ERLIN1 – ER lipid raft associated 1, Bos taurus [G3N0U8]

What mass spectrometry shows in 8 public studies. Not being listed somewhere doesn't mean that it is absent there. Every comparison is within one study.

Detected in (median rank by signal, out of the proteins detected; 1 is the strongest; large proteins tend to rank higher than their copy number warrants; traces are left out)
8-12 cell embryo	rank 540 of 1600 (1 study)
embryo	rank 590 of 1700 (1 study)
cumulus cells	rank 660 of 2100 (1 study)
4-6 cell embryo	rank 610 of 1600 (1 study)
myoblasts	rank 1300 of 4800 (1 study)
blastocyst	rank 1200 of 2200 (2 studies, 790 to 1500)
testis	rank 2400 of 4400 (1 study)
granulosa cells	rank 2400 of 4100 (1 study)
rumen epithelium	rank 2000 of 3000 (1 study)